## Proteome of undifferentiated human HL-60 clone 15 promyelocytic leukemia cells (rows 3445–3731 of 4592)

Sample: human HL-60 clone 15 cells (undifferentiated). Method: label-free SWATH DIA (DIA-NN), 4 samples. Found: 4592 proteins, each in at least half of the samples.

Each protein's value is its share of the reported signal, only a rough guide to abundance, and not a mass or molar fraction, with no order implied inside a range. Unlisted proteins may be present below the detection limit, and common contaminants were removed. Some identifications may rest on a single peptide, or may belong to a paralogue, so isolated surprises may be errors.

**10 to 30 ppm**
Angio-associated migratory cell protein (AAMP)
Iron-sulfur clusters transporter ABCB7, mitochondrial (ABCB7)
Mitochondrial potassium channel ATP-binding subunit (ABCB8)
Phosphatidylserine lipase ABHD16A (ABHD16A)
Active breakpoint cluster region-related protein (ABR)
Isobutyryl-CoA dehydrogenase, mitochondrial (ACAD8)
Cytoplasmic aconitate hydratase (ACO1)
Acyl-coenzyme A thioesterase 11 (ACOT11)
Acyl-coenzyme A thioesterase 9, mitochondrial (ACOT9)
Long-chain-fatty-acid--CoA ligase 5 (ACSL5)
Activity-dependent neuroprotector homeobox protein (ADNP)
2-aminoethanethiol dioxygenase (ADO)
ATPase family gene 2 protein homolog A (AFG2A)
A-kinase anchor protein 8 (AKAP8)
A-kinase anchor protein 8-like (AKAP8L)
Dol-P-Glc:Glc(2)Man(9)GlcNAc(2)-PP-Dol alpha-1,2-glucosyltransferase (ALG10)
Alsin (ALS2)
Anaphase-promoting complex subunit 1 (ANAPC1)
Rabankyrin-5 (ANKFY1)
Ankyrin repeat and LEM domain-containing protein 2 (ANKLE2)
tRNA endonuclease ANKZF1 (ANKZF1)
Apoptotic protease-activating factor 1 (APAF1)
DNA dC->dU-editing enzyme APOBEC-3C (APOBEC3C)
E3 ubiquitin-protein ligase ARIH1 (ARIH1)
ADP-ribosylation factor-like protein 5A (ARL5A)
Arrestin domain-containing protein 1 (ARRDC1)
Tether containing UBX domain for GLUT4 (ASPSCR1)
ATPase family AAA domain-containing protein 2 (ATAD2)
Autophagy protein 5 (ATG5)
Phospholipid-transporting ATPase IH (ATP11A/ATP11B)
Phospholipid-transporting ATPase IF (ATP11B)
V-type proton ATPase 16 kDa proteolipid subunit c (ATP6V0C)
Pre-mRNA-splicing factor SPF27 (BCAS2)
B-cell CLL/lymphoma 7 protein family member C (BCL7C)
Mitochondrial chaperone BCS1 (BCS1L)
Biogenesis of lysosome-related organelles complex 1 subunit 4 (BLOC1S4)
BCL2/adenovirus E1B 19 kDa protein-interacting protein 2 (BNIP2)
BLOC-1-related complex subunit 5 (BORCS5)
BLOC-1-related complex subunit 7 (BORCS7)
Lys-63-specific deubiquitinase BRCC36 (BRCC3)
Bromodomain-containing protein 2 (BRD2)
Bromodomain-containing protein 3 (BRD3)
Breast cancer metastasis-suppressor 1 (BRMS1)
BUD13 homolog (BUD13)
18S rRNA (guanine-N(7))-methyltransferase (BUD23)
Complement C3 (C3)
Splicing factor C9orf78 (C9orf78)
Chromobox protein homolog 8 (CBX8)
Coiled-coil domain-containing protein 134 (CCDC134)
Immunoglobulin superfamily member 2 (CD101)
T-cell surface glycoprotein CD4 (CD4)
Leukocyte surface antigen CD53 (CD53)
SLAM family member 5 (CD84)
Cell division cycle protein 23 homolog (CDC23)
Borealin (CDCA8)
Cyclin-dependent kinase 7 (CDK7)
Chromodomain Y-like protein (CDYL)
Centrosomal protein of 170 kDa (CEP170)
Cholinephosphotransferase 1 (CHPT1)
Chromosome transmission fidelity protein 18 homolog (CHTF18)
Chromatin target of PRMT1 protein (CHTOP)
Calcium and integrin-binding protein 1 (CIB1)
Cytoskeleton-associated protein 4 (CKAP4)
Creatine kinase B-type (CKB)
C-type lectin domain family 5 member A (CLEC5A)
Putative lipid scramblase CLPTM1 (CLPTM1)
N-acylneuraminate cytidylyltransferase (CMAS)
CKLF-like MARVEL transmembrane domain-containing protein 3 (CMTM3)
Protein cornichon homolog 4 (CNIH4)
Conserved oligomeric Golgi complex subunit 2 (COG2)
COMM domain-containing protein 5 (COMMD5)
NADPH-dependent 3-demethoxyubiquinone 3-hydroxylase, mitochondrial (COQ7)
Copine-2 (CPNE2)
Cysteine-rich protein 1 (CRIP1)
Cytokine receptor-like factor 3 (CRLF3)
Carboxy-terminal domain RNA polymerase II polypeptide A small phosphatase 1 (CTDSP1)
CBP80/20-dependent translation initiation factor (CTIF)
RNA polymerase-associated protein CTR9 homolog (CTR9)
Spliceosome-associated protein CWC15 homolog (CWC15)
Probable ATP-dependent RNA helicase DDX10 (DDX10)
Probable ATP-dependent RNA helicase DDX49 (DDX49)
2,4-dienoyl-CoA reductase [(3E)-enoyl-CoA-producing], mitochondrial (DECR1)
DENN domain-containing protein 1C (DENND1C)
Dihydroorotate dehydrogenase (quinone), mitochondrial (DHODH)
Pre-mRNA-splicing factor ATP-dependent RNA helicase PRP16 (DHX38)
ATP-dependent RNA helicase DHX8 (DHX8)
Death-inducer obliterator 1 (DIDO1)
Dynein axonemal heavy chain 5 (DNAH5/HELLS)
DnaJ homolog subfamily C member 10 (DNAJC10)
Dedicator of cytokinesis protein 5 (DOCK5)
Zinc finger protein ubi-d4 (DPF2)
Dual specificity protein phosphatase 3 (DUSP3)
Cytoplasmic dynein 1 light intermediate chain 2 (DYNC1LI2)
Enhancer of mRNA-decapping protein 3 (EDC3)
ER degradation-enhancing alpha-mannosidase-like protein 3 (EDEM3)
Elongation factor-like GTPase 1 (EFL1)
EH domain-containing protein 4 (EHD4/EHD1/EHD3)
Probable RNA-binding protein EIF1AD (EIF1AD)
Embigin (EMB)
Echinoderm microtubule-associated protein-like 3 (EML3)
Histone acetyltransferase p300 (EP300)
Epoxide hydrolase 1 (EPHX1)
General transcription and DNA repair factor IIH helicase subunit XPD (ERCC2)
FAS-associated death domain protein (FADD)
Oxaloacetate tautomerase FAHD1, mitochondrial (FAHD1)
Oxaloacetate tautomerase FAHD2A, mitochondrial (FAHD2A)
Protein FAM32A (FAM32A)
Protein FAM91A1 (FAM91A1)
Fatty acyl-CoA reductase 1 (FAR1)
rRNA-processing protein FCF1 homolog (FCF1)
Low affinity immunoglobulin gamma Fc region receptor II-b (FCGR2B)
F-BAR domain only protein 1 (FCHO1)
FLYWCH family member 2 (FLYWCH2)
Fucose-1-phosphate guanylyltransferase (FPGT)
FYN-binding protein 1 (FYB1)
Gamma-aminobutyric acid receptor-associated protein (GABARAP/GABARAPL1)
Glutamyl-tRNA(Gln) amidotransferase subunit B, mitochondrial (GATB)
Glutamine amidotransferase-like class 1 domain-containing protein 1 (GATD1)
Guanylate-binding protein 2 (GBP2)
Glutamate--cysteine ligase regulatory subunit (GCLM)
Putative glutathione hydrolase 3 proenzyme (GGT3P/GGT1/GGT2P)
Glycerol kinase (GK)
Guanine nucleotide-binding protein G(z) subunit alpha (GNAZ/GNAQ/GNA13)
Dihydroxyacetone phosphate acyltransferase (GNPAT)
Golgi SNAP receptor complex member 2 (GOSR2)
Protein GPR107 (GPR107)
Gasdermin-D (GSDMD)
Glycogen synthase kinase-3 alpha (GSK3A)
General transcription factor 3C polypeptide 3 (GTF3C3)
2-hydroxyacyl-CoA lyase 1 (HACL1)
Adenosine 5'-monophosphoramidase HINT3 (HINT3)
Porphobilinogen deaminase (HMBS)
15-hydroxyprostaglandin dehydrogenase [NAD(+)] (HPGD)
Insulin-like growth factor 1 receptor (IGF1R)
Type II inositol 1,4,5-trisphosphate 5-phosphatase (INPP5B)
Insulin receptor (INSR/IGF1R)
Integrator complex subunit 10 (INTS10)
Integrator complex subunit 12 (INTS12)
Interleukin-1 receptor-associated kinase 1 (IRAK1)
ER lumen protein-retaining receptor 1 (KDELR1)
Lysine-specific demethylase 4B (KDM4B)
Chromosome-associated kinesin KIF4A (KIF4A)
Kinesin-like protein KIFC1 (KIFC1)
GTPase KRas (KRAS)
Leukocyte-associated immunoglobulin-like receptor 1 (LAIR1)
La-related protein 4B (LARP4B)
Lysophosphatidylcholine acyltransferase 1 (LPCAT1)
DISP complex protein LRCH3 (LRCH3/LRCH1)
Leucine-rich repeat and calponin homology domain-containing protein 4 (LRCH4)
Latexin (LXN)
Dual specificity mitogen-activated protein kinase kinase 4 (MAP2K4/MAP2K3)
Mitogen-activated protein kinase 9 (MAPK9)
Serine/threonine-protein kinase MARK2 (MARK2)
Protein max (MAX)
Mini-chromosome maintenance complex-binding protein (MCMBP)
Methyl-CpG-binding protein 2 (MECP2)
Methyltransferase-like 26 (METTL26)
Monoglyceride lipase (MGLL)
Methylated-DNA--protein-cysteine methyltransferase (MGMT)
U3 small nucleolar ribonucleoprotein protein MPP10 (MPHOSPH10)
MORF4 family-associated protein 1 (MRFAP1)
Large ribosomal subunit protein uL16m (MRPL16)
Large ribosomal subunit protein bL27m (MRPL27)
Large ribosomal subunit protein bL28m (MRPL28)
Small ribosomal subunit protein mS31 (MRPS31)
Metallothionein-2 (MT2A/MT1E/MT1G/…)
Metastasis-associated protein MTA1 (MTA1)
Mitochondrial fission regulator 1-like (MTFR1L)
Mitotic-spindle organizing protein 1 (MZT1)
Nucleus accumbens-associated protein 1 (NACC1)
NADH dehydrogenase [ubiquinone] 1 alpha subcomplex assembly factor 3 (NDUFAF3)
Nuclear factor NF-kappa-B p100 subunit (NFKB2)
Neuroguidin (NGDN)
N-myc-interactor (NMI)
Nucleolar protein 12 (NOL12)
Polynucleotide 5'-hydroxyl-kinase NOL9 (NOL9)
Neurogenic locus notch homolog protein 1 (NOTCH1)
5-cytosine rRNA methyltransferase NSUN4 (NSUN4)
5'(3')-deoxyribonucleotidase, cytosolic type (NT5C)
Cytosolic Fe-S cluster assembly factor NUBP1 (NUBP1)
Protein numb homolog (NUMB)
Nucleolar and spindle-associated protein 1 (NUSAP1)
Protein O-GlcNAcase (OGA)
mRNA (2'-O-methyladenosine-N(6)-)-methyltransferase (PCIF1)
[Pyruvate dehydrogenase (acetyl-transferring)] kinase isozyme 3, mitochondrial (PDK3)
6-phosphofructo-2-kinase/fructose-2,6-bisphosphatase 4 (PFKFB4)
Geranylgeranyl transferase type-1 subunit beta (PGGT1B)
Phosphorylase b kinase regulatory subunit alpha, liver isoform (PHKA2)
Phosphatidylinositol 3-kinase catalytic subunit type 3 (PIK3C3)
Phosphatidylinositol 4,5-bisphosphate 3-kinase catalytic subunit gamma isoform (PIK3CG)
Cytosolic phospholipase A2 (PLA2G4A)
Phospholipase D1 (PLD1)
Patatin-like phospholipase domain-containing protein 2 (PNPLA2)
DNA-directed RNA polymerase III subunit RPC2 (POLR3B)
DNA-directed RNA polymerase III subunit RPC6 (POLR3F)
Serine/threonine-protein phosphatase 1 regulatory subunit 10 (PPP1R10)
Serine/threonine-protein phosphatase 2A 56 kDa regulatory subunit gamma isoform (PPP2R5C/PPP2R5D)
Protein regulator of cytokinesis 1 (PRC1)
DNA primase large subunit (PRIM2)
Protein kinase C alpha type (PRKCA)
Protein arginine N-methyltransferase 3 (PRMT3)
Presenilin-1 (PSEN1)
Proteasome subunit beta type-10 (PSMB10)
26S proteasome non-ATPase regulatory subunit 5 (PSMD5)
Tyrosine-protein phosphatase non-receptor type 23 (PTPN23)
Transcriptional activator protein Pur-alpha (PURA)
Pyrroline-5-carboxylate reductase 3 (PYCR3)
Transcriptional regulator QRICH1 (QRICH1)
Ras-related protein Rab-20 (RAB20)
Geranylgeranyl transferase type-2 subunit beta (RABGGTB)
Ran-binding protein 9 (RANBP9)
RNA-binding protein 27 (RBM27)
RNA-binding protein 34 (RBM34)
Retinol dehydrogenase 14 (RDH14)
Receptor expression-enhancing protein 4 (REEP4)
RalBP1-associated Eps domain-containing protein 1 (REPS1)
RalBP1-associated Eps domain-containing protein 2 (REPS2/REPS1)
RING finger protein 214 (RNF214)
mRNA-capping enzyme (RNGTT)
Serine/Arginine-related protein 53 (RSRC1)
Runt-related transcription factor 2 (RUNX2)
RWD domain-containing protein 4 (RWDD4)
Retinoic acid receptor RXR-alpha (RXRA)
Protein SCO1 homolog, mitochondrial (SCO1)
Protein scribble homolog (SCRIB)
Protein SDA1 homolog (SDAD1)
Protein transport protein Sec24A (SEC24A)
Protein transport protein Sec24B (SEC24B)
Selenoprotein H (SELENOH)
Semaphorin-4A (SEMA4A)
Selenide, water dikinase 2 (SEPHS2)
Histone-lysine N-methyltransferase SETD2 (SETD2)
Actin-histidine N-methyltransferase (SETD3)
Sialic acid-binding Ig-like lectin 5 (SIGLEC5)
Acetyl-coenzyme A transporter 1 (SLC33A1)
Solute carrier family 35 member E1 (SLC35E1)
Sodium-coupled neutral amino acid symporter 1 (SLC38A1)
Nonsense-mediated mRNA decay factor SMG8 (SMG8)
Small integral membrane protein 11 (SMIM11)
Synaptosomal-associated protein 29 (SNAP29)
Sorting nexin-17 (SNX17)
Sperm-associated antigen 7 (SPAG7)
Protein SSXT (SS18)
Double-stranded RNA-binding protein Staufen homolog 1 (STAU1)
Serine/threonine-protein kinase 24 (STK24)
Striatin-interacting protein 1 (STRIP1)
Syntaxin-11 (STX11)
SURP and G-patch domain-containing protein 2 (SUGP2)
Translational activator of cytochrome c oxidase 1 (TACO1)
Antigen peptide transporter 1 (TAP1)
Carabin (TBC1D10C)
TBC1 domain family member 24 (TBC1D24)
Serine/threonine-protein kinase TBK1 (TBK1)
Tyrosyl-DNA phosphodiesterase 1 (TDP1)
Mitochondrial import inner membrane translocase subunit Tim10 B (TIMM10B)
Bax inhibitor 1 (TMBIM6)
Trimeric intracellular cation channel type B (TMEM38B)
Transmembrane protein 87A (TMEM87A)
Tumor necrosis factor alpha-induced protein 8-like protein 2 (TNFAIP8L2)
TNFAIP3-interacting protein 1 (TNIP1)
Target of EGR1 protein 1 (TOE1)
Torsin-4A (TOR4A)
TraB domain-containing protein (TRABD)
TRAF3-interacting JNK-activating modulator (TRAF3IP3)
E3 ubiquitin-protein ligase TRIM33 (TRIM33)
tRNA (guanine(27)-N(2))-dimethyltransferase (TRMT1L)
tRNA (adenine(58)-N(1))-methyltransferase catalytic subunit TRMT61A (TRMT61A)
Thymidine phosphorylase (TYMP)
(E3-independent) E2 ubiquitin-conjugating enzyme (UBE2O)
Ubiquitin-protein ligase E3C (UBE3C)
Upstream-binding protein 1 (UBP1)
E3 ubiquitin-protein ligase UHRF2 (UHRF2)
Protein unc-119 homolog B (UNC119B)
Protein unc-45 homolog A (UNC45A)
U3 small nucleolar RNA-associated protein 6 homolog (UTP6)
Spermatogenesis-defective protein 39 homolog (VIPAS39)
Vacuolar protein sorting-associated protein 33B (VPS33B)
Vacuolar protein sorting-associated protein 37A (VPS37A)
Vacuolar protein sorting-associated protein 41 homolog (VPS41)
WD repeat-containing protein 44 (WDR44)
WD repeat-containing protein 91 (WDR91)
Zinc finger C3HC-type protein 1 (ZC3HC1)
Zinc finger CCHC domain-containing protein 3 (ZCCHC3)
MYND-type zinc finger-containing chromatin reader ZMYND8 (ZMYND8)
E3 ubiquitin-protein ligase ZNF598 (ZNF598)
Zinc finger protein 706 (ZNF706)
Zinc-regulated GTPase metalloprotein activator 1F (ZNG1F/ZNG1C/ZNG1E/…)